## CTHT_0017880 (Pyruvate kinase), Chaetomium thermophilum [G0S2N6]

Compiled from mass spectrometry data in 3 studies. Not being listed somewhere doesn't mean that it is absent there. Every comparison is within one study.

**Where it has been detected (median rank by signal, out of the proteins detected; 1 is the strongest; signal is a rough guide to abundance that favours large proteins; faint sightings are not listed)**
  mycelium [#37 of 3700 (1 study)]
  cultured cells [#150 of 5000 (1 study)]

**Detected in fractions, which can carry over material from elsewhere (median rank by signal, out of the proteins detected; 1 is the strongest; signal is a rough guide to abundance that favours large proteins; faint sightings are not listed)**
  cultured cells, high-molecular-weight SEC fractions [#120 of 3000 (1 study)]